**Protein content of commercial sourdough bread (1 to 258 of 1809)**

Sourdough bread is leavened by a mixed culture of lactic acid bacteria and yeasts. The baked bread was lysed whole and searched against wheat and barley proteomes together with the yeasts and bacteria expected in sourdough. Barley proteins probably come from a malt ingredient.

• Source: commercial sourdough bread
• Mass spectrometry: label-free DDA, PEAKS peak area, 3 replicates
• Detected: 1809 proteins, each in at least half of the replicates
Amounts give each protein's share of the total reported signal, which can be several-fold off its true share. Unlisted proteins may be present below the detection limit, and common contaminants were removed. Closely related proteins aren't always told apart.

• P08488 (Glutenin, high molecular weight subunit 12) from Triticum aestivum — 73000 ppm
• GLU-1D-1D (Glutenin, high molecular weight subunit DX5) from Triticum aestivum — 55000 ppm
• CFC21_063275 (Bifunctional inhibitor/plant lipid transfer protein/seed storage helical domain-containing protein) from Triticum aestivum — 52000 ppm
• CFC21_046079 (Bifunctional inhibitor/plant lipid transfer protein/seed storage helical domain-containing protein) from Triticum aestivum — 52000 ppm
• IMA1 (Alpha-amylase inhibitor 0.28) from Triticum aestivum — 49000 ppm
• CFC21_010342 (Cupin type-1 domain-containing protein) from Triticum aestivum — 31000 ppm
• P16851 (Alpha-amylase/trypsin inhibitor CM2) from Triticum aestivum — 30000 ppm
• P16159 (Alpha-amylase/trypsin inhibitor CM16) from Triticum aestivum — 25000 ppm
• WAXY (Granule-bound starch synthase 1, chloroplastic/amyloplastic) from Triticum aestivum — 23000 ppm
• Gsp-1 (GSP-1 Grain Softness Protein) from Triticum aestivum — 22000 ppm
• CFC21_106665 (Bifunctional inhibitor/plant lipid transfer protein/seed storage helical domain-containing protein) from Triticum aestivum — 22000 ppm
• CFC21_099966 (Beta-amylase) from Triticum aestivum — 19000 ppm
• CFC21_004713 (Bifunctional inhibitor/plant lipid transfer protein/seed storage helical domain-containing protein) from Triticum aestivum — 18000 ppm
• Glo-3A (Globulin-3A) from Triticum aestivum — 18000 ppm
• CFC21_059911 (Beta-amylase) from Triticum aestivum — 17000 ppm
• CFC21_063274 (Bifunctional inhibitor/plant lipid transfer protein/seed storage helical domain-containing protein) from Triticum aestivum — 16000 ppm
• PINA (Puroindoline-A) from Triticum aestivum — 15000 ppm
• P16850 (Alpha-amylase/trypsin inhibitor CM1) from Triticum aestivum — 14000 ppm
• CFC21_040029 (Bifunctional inhibitor/plant lipid transfer protein/seed storage helical domain-containing protein) from Triticum aestivum — 13000 ppm
• CFC21_060131 (Cupin type-1 domain-containing protein) from Triticum aestivum — 12000 ppm
• CFC21_107213 (Bifunctional inhibitor/plant lipid transfer protein/seed storage helical domain-containing protein) from Triticum aestivum — 12000 ppm
• GSP-1b (15kDa grain softness protein) from Triticum aestivum — 11000 ppm
• P02861 (Glutenin, high molecular weight subunit PC256) from Triticum aestivum — 9500 ppm
• P0CZ11 (Avenin-like a7) from Triticum aestivum — 8800 ppm
• PINB (Puroindoline-B) from Triticum aestivum — 8700 ppm
• CFC21_024538 (Alpha-amylase/subtilisin inhibitor) from Triticum aestivum — 8500 ppm
• AVNLA (Avenin-like a1) from Triticum aestivum — 7700 ppm
• CFC21_012926 (Globulin 1) from Triticum aestivum — 7700 ppm
• P93693 (Serpin-Z1B) from Triticum aestivum — 7600 ppm
• CFC21_068117 (Cupin type-1 domain-containing protein) from Triticum aestivum — 7400 ppm
• LOC543413 (Uncharacterized protein) from Triticum aestivum — 7100 ppm
• CFC21_073917 (Cupin type-1 domain-containing protein) from Triticum aestivum — 7100 ppm
• CFC21_106668 (Bifunctional inhibitor/plant lipid transfer protein/seed storage helical domain-containing protein) from Triticum aestivum — 7000 ppm
• P93692 (Serpin-Z2B) from Triticum aestivum — 6700 ppm
• TEF1 (Elongation factor 1-alpha) from Triticum aestivum — 5700 ppm
• D6QZM5 (Avenin-like b8) from Triticum aestivum — 5600 ppm
• CFC21_094402 (Peptidase A1 domain-containing protein) from Triticum aestivum — 5400 ppm
• PDI3 (Protein disulfide-isomerase) from Triticum aestivum — 5300 ppm
• CFC21_040030 (Dimeric alpha-amylase inhibitor) from Triticum aestivum — 5200 ppm
• TDH2 (Glyceraldehyde-3-phosphate dehydrogenase 2) from Saccharomyces cerevisiae — 5100 ppm
• A0A8I6WNF6 (Bifunctional inhibitor/plant lipid transfer protein/seed storage helical domain-containing protein) from Hordeum vulgare — 5000 ppm
• CFC21_009626 (Gliadin/avenin-like seed protein) from Triticum aestivum — 4700 ppm
• ENO1 (Enolase 1) from Saccharomyces cerevisiae — 4500 ppm
• CFC21_056114 (Cupin type-1 domain-containing protein) from Triticum aestivum — 4300 ppm
• LOC123184531 (Bifunctional inhibitor/plant lipid transfer protein/seed storage helical domain-containing protein) from Triticum aestivum — 4000 ppm
• P10385 (Glutenin, low molecular weight subunit) from Triticum aestivum — 3900 ppm
• CFC21_008030 (Globulin 1) from Triticum aestivum — 3900 ppm
• AO440_001871 (Glyceraldehyde-3-phosphate dehydrogenase) from Candida glabrata — 3800 ppm
• CFC21_056115 (Cupin type-1 domain-containing protein) from Triticum aestivum — 3700 ppm
• CFC21_060132 (Cupin type-1 domain-containing protein) from Triticum aestivum — 3700 ppm
• Gsp1A (GSP-1 Grain Softness Protein) from Triticum aestivum — 3600 ppm
• D2KFH1 (Avenin-like a4) from Triticum aestivum — 3200 ppm
• CFC21_068556 (rRNA N-glycosylase) from Triticum aestivum — 3200 ppm
• PR4B (Wheatwin-2) from Triticum aestivum — 3100 ppm
• AVNLB (Avenin-like b1) from Triticum aestivum — 3100 ppm
• CFC21_020496 (Bifunctional inhibitor/plant lipid transfer protein/seed storage helical domain-containing protein) from Triticum aestivum — 3000 ppm
• LTP1500 (Non-specific lipid-transfer protein) from Triticum aestivum — 3000 ppm
• A0A8I6WKF6 (D hordein) from Hordeum vulgare — 2900 ppm
• CFC21_034200 (Bifunctional inhibitor/plant lipid transfer protein/seed storage helical domain-containing protein) from Triticum aestivum — 2900 ppm
• PGK1 (Phosphoglycerate kinase) from Saccharomyces cerevisiae — 2900 ppm
• Q9ST58 (Serpin-Z1C) from Triticum aestivum — 2800 ppm
• LOC123449766 (Bifunctional inhibitor/plant lipid transfer protein/seed storage helical domain-containing protein) from Hordeum vulgare — 2800 ppm
• Gli-1 (Gamma gliadin-D2) from Triticum aestivum — 2700 ppm
• CFC21_095313 (Bifunctional inhibitor/plant lipid transfer protein/seed storage helical domain-containing protein) from Triticum aestivum — 2600 ppm
• P06659 (Gamma-gliadin B) from Triticum aestivum — 2600 ppm
• CFC21_108127 (Serpin domain-containing protein) from Triticum aestivum — 2500 ppm
• CFC21_024976 (Histone H4) from Triticum aestivum — 2500 ppm
• CFC21_080469 (rRNA N-glycosylase) from Triticum aestivum — 2400 ppm
• WZCI (Serpin-Z1A) from Triticum aestivum — 2400 ppm
• CFC21_055003 (Peroxidase) from Triticum aestivum — 2400 ppm
• TEF1 (Elongation factor 1-alpha) from Saccharomyces cerevisiae — 2400 ppm
• LOC123402860 (Peptidyl-prolyl cis-trans isomerase) from Hordeum vulgare — 2300 ppm
• CFC21_081785 (Uncharacterized protein) from Triticum aestivum — 2100 ppm
• A0A3B5XT99 (Bifunctional inhibitor/plant lipid transfer protein/seed storage helical domain-containing protein) from Triticum aestivum — 2100 ppm
• P04729 (Gamma-gliadin B-I) from Triticum aestivum — 2000 ppm
• THI1.2 (Alpha-2-purothionin) from Triticum aestivum — 2000 ppm
• CFC21_100677 (chitinase) from Triticum aestivum — 2000 ppm
• CFC21_095310 (Bifunctional inhibitor/plant lipid transfer protein/seed storage helical domain-containing protein) from Triticum aestivum — 1900 ppm
• GPM1 (Phosphoglycerate mutase 1) from Saccharomyces cerevisiae — 1800 ppm
• PDC1 (Pyruvate decarboxylase isozyme 1) from Saccharomyces cerevisiae — 1800 ppm
• Pur-B1 (Alpha purothionin) from Triticum aestivum — 1800 ppm
• CFC21_024119 (Peroxidase) from Triticum aestivum — 1700 ppm
• A0A3B5Y1F9 (Pyruvate phosphate dikinase) from Triticum aestivum — 1700 ppm
• CFC21_061948 (Gamma-interferon-inducible lysosomal thiol reductase) from Triticum aestivum — 1700 ppm
• wSSII-D (Starch synthase chloroplastic/amyloplastic) from Triticum aestivum — 1700 ppm
• ll908 (Gamma gliadin-A3) from Triticum aestivum — 1700 ppm
• CFC21_082325 (Endoglucanase) from Triticum aestivum — 1600 ppm
• CFC21_062560 (Bifunctional inhibitor/plant lipid transfer protein/seed storage helical domain-containing protein) from Triticum aestivum — 1600 ppm
• CFC21_058462 (Bifunctional inhibitor/plant lipid transfer protein/seed storage helical domain-containing protein) from Triticum aestivum — 1600 ppm
• LOC123424589 (Elongation factor 1-alpha) from Hordeum vulgare — 1600 ppm
• bamy1 (Beta-amylase) from Hordeum vulgare — 1500 ppm
• ADH1 (Alcohol dehydrogenase 1) from Saccharomyces cerevisiae — 1500 ppm
• CFC21_051922 (Gamma-interferon-inducible lysosomal thiol reductase) from Triticum aestivum — 1500 ppm
• P10386 (Glutenin, low molecular weight subunit 1D1) from Triticum aestivum — 1500 ppm
• CFC21_055390 (Bifunctional inhibitor/plant lipid transfer protein/seed storage helical domain-containing protein) from Triticum aestivum — 1500 ppm
• CFC21_028759 (Sucrose synthase) from Triticum aestivum — 1400 ppm
• P82900 (Non-specific lipid-transfer protein 2G) from Triticum aestivum — 1400 ppm
• HSP12 (12 kDa heat shock protein) from Saccharomyces cerevisiae — 1300 ppm
• FBA1 (Fructose-bisphosphate aldolase) from Saccharomyces cerevisiae — 1300 ppm
• CFC21_012388 (Large ribosomal subunit protein uL4 C-terminal domain-containing protein) from Triticum aestivum — 1300 ppm
• A0A8I6YNC6 (Elongation factor 1-alpha) from Hordeum vulgare — 1300 ppm
• WICANDRAFT_25185 (Glyceraldehyde-3-phosphate dehydrogenase) from Wickerhamomyces anomalus — 1300 ppm
• P81713 (Bowman-Birk type trypsin inhibitor) from Triticum aestivum — 1300 ppm
• CFC21_098179 (Glyceraldehyde-3-phosphate dehydrogenase) from Triticum aestivum — 1200 ppm
• Q9ST57 (Serpin-Z2A) from Triticum aestivum — 1100 ppm
• P16315 (Glutenin, low molecular weight subunit PTDUCD1) from Triticum aestivum — 1100 ppm
• XIPI (Xylanase inhibitor protein 1) from Triticum aestivum — 1100 ppm
• PDF21 (Defensin) from Triticum aestivum — 1000 ppm
• TTHV (Type-5 thionin) from Triticum aestivum — 1000 ppm
• CFC21_005676 (alanine transaminase) from Triticum aestivum — 1000 ppm
• CFC21_071342 (Oleosin) from Triticum aestivum — 990 ppm
• CDC19 (Pyruvate kinase 1) from Saccharomyces cerevisiae — 970 ppm
• LOC123181082 (Malate dehydrogenase) from Triticum aestivum — 880 ppm
• PDC5 (Pyruvate decarboxylase isozyme 2) from Saccharomyces cerevisiae — 880 ppm
• LOC123425299 (Sucrose synthase) from Hordeum vulgare — 870 ppm
• LOC123395625 (Predicted protein) from Hordeum vulgare — 860 ppm
• LOC123447301 (Oleosin) from Hordeum vulgare — 860 ppm
• LOC123430237 (Desiccation-related protein PCC13-62) from Hordeum vulgare — 810 ppm
• A0A3B6U437 (SHSP domain-containing protein) from Triticum aestivum — 800 ppm
• CFC21_076899 (Non-specific lipid-transfer protein) from Triticum aestivum — 790 ppm
• CFC21_065464 (40S ribosomal protein S19) from Triticum aestivum — 780 ppm
• AO440_002445 (phosphopyruvate hydratase) from Candida glabrata — 780 ppm
• FBA14 (Fructose-bisphosphate aldolase) from Triticum aestivum — 780 ppm
• A0A3B6EEA7 (Triose-phosphate isomerase) from Triticum aestivum — 770 ppm
• CFC21_067669 (Beta-glucosidase) from Triticum aestivum — 730 ppm
• CFC21_102315 (Formate dehydrogenase mitochondrial) from Triticum aestivum — 720 ppm
• CFC21_028305 (Translation elongation factor EF1B beta/delta subunit guanine nucleotide exchange domain-containing protein) from Triticum aestivum — 720 ppm
• LOC123449789 (Glyceraldehyde-3-phosphate dehydrogenase) from Hordeum vulgare — 700 ppm, found in 2 of 3
• CFC21_059179 (Glyceraldehyde-3-phosphate dehydrogenase) from Triticum aestivum — 700 ppm, found in 2 of 3
• Clo1 (Caleosin) from Triticum aestivum — 690 ppm
• LOC123148040 (Elongation factor 1-gamma 2) from Triticum aestivum — 680 ppm
• CFC21_005658 (Uncharacterized protein) from Triticum aestivum — 660 ppm
• CFC21_100687 (1 4-alpha-glucan branching enzyme) from Triticum aestivum — 650 ppm
• CFC21_069595 (Thaumatin-like protein) from Triticum aestivum — 650 ppm
• CPR1 (Peptidyl-prolyl cis-trans isomerase) from Saccharomyces cerevisiae — 650 ppm
• CFC21_080096 (H15 domain-containing protein) from Triticum aestivum — 640 ppm
• TPI1 (Triosephosphate isomerase) from Saccharomyces cerevisiae — 590 ppm
• CFC21_091305 (Histone H2A) from Triticum aestivum — 580 ppm
• CFC21_078876 (Knottin scorpion toxin-like domain-containing protein) from Triticum aestivum — 580 ppm
• CFC21_052694 (Large ribosomal subunit protein uL2 C-terminal domain-containing protein) from Triticum aestivum — 580 ppm
• CFC21_015688 (4-hydroxy-7-methoxy-3-oxo-3 4-dihydro-2H-1 4-benzoxazin-2-yl glucosidebeta-D-glucosidase) from Triticum aestivum — 560 ppm
• CFC21_101618 (Aldose 1-epimerase) from Triticum aestivum — 550 ppm
• CFC21_018532 (Oleosin) from Triticum aestivum — 550 ppm
• LOC123424186 (Histone H3) from Hordeum vulgare — 540 ppm
• SSA1 (Heat shock protein SSA1) from Saccharomyces cerevisiae — 530 ppm
• RPL4A (Large ribosomal subunit protein uL4A) from Saccharomyces cerevisiae — 520 ppm
• CAMPLR22A2D_LOCUS2741 (40S ribosomal protein S8) from Triticum aestivum — 510 ppm
• MAL32 (Alpha-glucosidase MAL32) from Saccharomyces cerevisiae — 510 ppm
• TDH1 (Glyceraldehyde-3-phosphate dehydrogenase 1) from Saccharomyces cerevisiae — 500 ppm
• WICANDRAFT_30943 (phosphopyruvate hydratase) from Wickerhamomyces anomalus — 490 ppm
• CFC21_076849 (2-isopropylmalate synthase) from Triticum aestivum — 490 ppm
• LOC123409795 (rRNA N-glycosylase) from Hordeum vulgare — 480 ppm
• LOC542831 (Starch synthase chloroplastic/amyloplastic) from Triticum aestivum — 480 ppm
• CFC21_095327 (Bifunctional inhibitor/plant lipid transfer protein/seed storage helical domain-containing protein) from Triticum aestivum — 480 ppm
• CFC21_088765 (Bifunctional inhibitor/plant lipid transfer protein/seed storage helical domain-containing protein) from Triticum aestivum — 470 ppm
• CFC21_051805 (Histone H2A) from Triticum aestivum — 470 ppm
• LOC123061845 (Uncharacterized protein) from Triticum aestivum — 460 ppm
• CFC21_005863 (40S ribosomal protein S4) from Triticum aestivum — 450 ppm
• Clo2 (Caleosin) from Triticum aestivum — 440 ppm
• LOC123441058 (Uncharacterized protein) from Hordeum vulgare — 440 ppm
• SSB2 (Ribosome-associated molecular chaperone SSB2) from Saccharomyces cerevisiae — 440 ppm
• RPS3 (Small ribosomal subunit protein uS3) from Saccharomyces cerevisiae — 430 ppm
• CFC21_016044 (Translation elongation factor EF1B beta/delta subunit guanine nucleotide exchange domain-containing protein) from Triticum aestivum — 420 ppm
• ALD4 (Potassium-activated aldehyde dehydrogenase, mitochondrial) from Saccharomyces cerevisiae — 420 ppm
• CFC21_102940 (60S ribosomal protein L13) from Triticum aestivum — 420 ppm
• LOC123091791 (TCTP domain-containing protein) from Triticum aestivum — 420 ppm
• GAPC6 (Glyceraldehyde-3-phosphate dehydrogenase) from Triticum aestivum — 410 ppm
• CFC21_093225 (Bifunctional inhibitor/plant lipid transfer protein/seed storage helical domain-containing protein) from Triticum aestivum — 410 ppm
• CFC21_042267 (Aspartate aminotransferase) from Triticum aestivum — 390 ppm
• PFP-BETA (Pyrophosphate--fructose 6-phosphate 1-phosphotransferase subunit beta) from Triticum aestivum — 390 ppm
• CFC21_036887 (Triose-phosphate isomerase) from Triticum aestivum — 380 ppm
• CFC21_080285 (S5 DRBM domain-containing protein) from Triticum aestivum — 380 ppm
• CFC21_012660 (NADP-dependent oxidoreductase domain-containing protein) from Triticum aestivum — 380 ppm
• CFC21_094390 (Aldehyde dehydrogenase domain-containing protein) from Triticum aestivum — 380 ppm
• LOC123045995 (Glutaredoxin domain-containing protein) from Triticum aestivum — 370 ppm
• CFC21_097319 (Uncharacterized protein) from Triticum aestivum — 370 ppm
• CFC21_019727 (Plant antimicrobial peptide domain-containing protein) from Triticum aestivum — 370 ppm
• CFC21_008651 (Uncharacterized protein) from Triticum aestivum — 370 ppm
• CFC21_054424 (Small ribosomal subunit protein uS15 N-terminal domain-containing protein) from Triticum aestivum — 360 ppm
• CFC21_103148 (60S acidic ribosomal protein P0) from Triticum aestivum — 360 ppm
• CFC21_023692 (1 4-alpha-glucan branching enzyme) from Triticum aestivum — 360 ppm
• YEF3 (Elongation factor 3A) from Saccharomyces cerevisiae — 350 ppm
• ILV5 (Ketol-acid reductoisomerase, mitochondrial) from Saccharomyces cerevisiae — 350 ppm
• CFC21_035686 (Aspartic proteinase) from Triticum aestivum — 350 ppm
• LOC123452742 (Predicted protein) from Hordeum vulgare — 350 ppm
• LOC123395235 (Predicted protein) from Hordeum vulgare — 340 ppm
• A0A3B6MQZ0 (Proton pump-interactor 1) from Triticum aestivum — 340 ppm
• SAC6 (Fimbrin) from Saccharomyces cerevisiae — 340 ppm, found in 2 of 3
• CFC21_055122 (Acid phosphatase) from Triticum aestivum — 340 ppm
• HXK1 (Hexokinase-1) from Saccharomyces cerevisiae — 340 ppm
• HSP26 (Heat shock protein 26) from Saccharomyces cerevisiae — 330 ppm
• LOC123104893 (Large ribosomal subunit protein uL18 C-terminal eukaryotes domain-containing protein) from Triticum aestivum — 330 ppm
• CFC21_052701 (40S ribosomal protein S16) from Triticum aestivum — 330 ppm
• CFC21_062683 (Cupin type-1 domain-containing protein) from Triticum aestivum — 330 ppm
• RPL13B (Large ribosomal subunit protein eL13B) from Saccharomyces cerevisiae — 330 ppm
• CFC21_052816 (Alcohol dehydrogenase ADH1A) from Triticum aestivum — 330 ppm
• CFC21_043277 (Uncharacterized protein) from Triticum aestivum — 320 ppm
• CFC21_034353 (40S ribosomal protein S3) from Triticum aestivum — 320 ppm
• POR1 (Non-selective voltage-gated ion channel 1) from Saccharomyces cerevisiae — 320 ppm
• RPS19B (Small ribosomal subunit protein eS19B) from Saccharomyces cerevisiae — 310 ppm
• TIF1 (ATP-dependent RNA helicase eIF4A) from Saccharomyces cerevisiae — 310 ppm
• CFC21_013530 (Uncharacterized protein) from Triticum aestivum — 310 ppm
• CFC21_051939 (40S ribosomal protein S7) from Triticum aestivum — 300 ppm
• CFC21_062658 (Small ribosomal subunit protein eS1) from Triticum aestivum — 300 ppm
• LOC123447439 (Predicted protein) from Hordeum vulgare — 300 ppm
• P04722 (Alpha/beta-gliadin A-II) from Triticum aestivum — 290 ppm
• EFT1 (Elongation factor 2) from Saccharomyces cerevisiae — 290 ppm
• CFC21_039252 (Uncharacterized protein) from Triticum aestivum — 290 ppm
• RPS6B (Small ribosomal subunit protein eS6B) from Saccharomyces cerevisiae — 280 ppm
• RPS11A (Small ribosomal subunit protein uS17A) from Saccharomyces cerevisiae — 280 ppm
• LOC123093119 (Cupin type-1 domain-containing protein) from Triticum aestivum — 280 ppm
• CFC21_083486 (60S ribosomal protein L6) from Triticum aestivum — 280 ppm
• CFC21_057671 (Cupin type-1 domain-containing protein) from Triticum aestivum — 280 ppm
• CFC21_025080 (Uncharacterized protein) from Triticum aestivum — 280 ppm
• RPL2A (Large ribosomal subunit protein uL2A) from Saccharomyces cerevisiae — 280 ppm
• RPL23A (Large ribosomal subunit protein uL14A) from Saccharomyces cerevisiae — 270 ppm
• LOC123446308 (Actin) from Hordeum vulgare — 270 ppm
• CFC21_029545 (Actin) from Triticum aestivum — 270 ppm
• LOC123058581 (UspA domain-containing protein) from Triticum aestivum — 270 ppm
• CFC21_068246 (H15 domain-containing protein) from Triticum aestivum — 270 ppm
• LOC123085462 (Heat shock cognate 70 kDa protein) from Triticum aestivum — 270 ppm
• GLK1 (Glucokinase-1) from Saccharomyces cerevisiae — 270 ppm
• CFC21_025034 (Small ribosomal subunit protein uS17 N-terminal domain-containing protein) from Triticum aestivum — 260 ppm
• LOC123424957 (4-hydroxy-7-methoxy-3-oxo-3 4-dihydro-2H-1 4-benzoxazin-2-yl glucosidebeta-D-glucosidase) from Hordeum vulgare — 260 ppm
• A0A3B6LJD4 (DUF3700 domain-containing protein) from Triticum aestivum — 260 ppm
• YHB1 (Flavohemoprotein) from Saccharomyces cerevisiae — 250 ppm
• xiI (Xylanase inhibitor) from Triticum aestivum — 250 ppm
• LOC123056755 (Bowman-Birk serine protease inhibitors family domain-containing protein) from Triticum aestivum — 250 ppm
• RPL8A (Large ribosomal subunit protein eL8A) from Saccharomyces cerevisiae — 250 ppm
• LOC123411776 (Elongation factor 1-gamma 2) from Hordeum vulgare — 250 ppm
• CFC21_045993 (Small ribosomal subunit protein uS7c) from Triticum aestivum — 250 ppm
• LOC123399942 (phosphoenolpyruvate carboxylase) from Hordeum vulgare — 250 ppm
• CFC21_106478 (Large ribosomal subunit protein uL6 alpha-beta domain-containing protein) from Triticum aestivum — 240 ppm
• CFC21_060618 (Dehydrin) from Triticum aestivum — 240 ppm
• AGP-S (Glucose-1-phosphate adenylyltransferase small subunit, chloroplastic/amyloplastic) from Triticum aestivum — 240 ppm
• RPL26A (Large ribosomal subunit protein uL24A) from Saccharomyces cerevisiae — 240 ppm
• B8YG97 (Avenin-like b11) from Triticum aestivum — 240 ppm
• CFC21_037544 (Methanethiol oxidase) from Triticum aestivum — 240 ppm
• pdil4-1 (Protein disulfide isomerase family protein 4-1) from Triticum aestivum — 240 ppm
• CFC21_090270 (Aconitate hydratase) from Triticum aestivum — 240 ppm
• EM (Em protein) from Triticum aestivum — 230 ppm
• CFC21_007068 (Peptidase M24 domain-containing protein) from Triticum aestivum — 230 ppm
• CFC21_105385 (Thaumatin-like protein) from Triticum aestivum — 230 ppm
• CFC21_028030 (Ricin B lectin domain-containing protein) from Triticum aestivum — 230 ppm
• CFC21_035559 (Carbonic anhydrase) from Triticum aestivum — 230 ppm
• ATP1 (ATP synthase subunit alpha, mitochondrial) from Saccharomyces cerevisiae — 230 ppm
• Pho1 (Alpha-1 4 glucan phosphorylase) from Triticum aestivum — 230 ppm
• Gli-2 (Alpha/beta-gliadin) from Triticum aestivum — 230 ppm
• CFC21_061729 (Cupin type-1 domain-containing protein) from Triticum aestivum — 230 ppm
• LOC123440120 (chitinase) from Hordeum vulgare — 230 ppm
• OYE2 (NADPH dehydrogenase 2) from Saccharomyces cerevisiae — 230 ppm
• CAMPLR22A2D_LOCUS2580 (Eukaryotic translation initiation factor 5A) from Triticum aestivum — 230 ppm
• CFC21_007221 (Bowman-Birk serine protease inhibitors family domain-containing protein) from Triticum aestivum — 220 ppm
• CFC21_073584 (Ribosomal protein L13a) from Triticum aestivum — 220 ppm
• CFC21_006009 (Uncharacterized protein) from Triticum aestivum — 220 ppm
• CFC21_098397 (SMP domain-containing protein) from Triticum aestivum — 220 ppm
• CFC21_087522 (30S ribosomal protein S11 chloroplastic) from Triticum aestivum — 220 ppm
• Gli-D2-15 (Alpha-gliadin) from Triticum aestivum — 220 ppm

Wheat grain proteins lead: high-molecular-weight glutenin subunits, lipid-transfer and seed-storage proteins, alpha-amylase/trypsin inhibitors, puroindolines and grain softness proteins. Yeast elongation factor 1-alpha, glyceraldehyde-3-phosphate dehydrogenase and enolase are the most visible microbial proteins. Gliadins have few tryptic cleavage sites, so their share may be underestimated.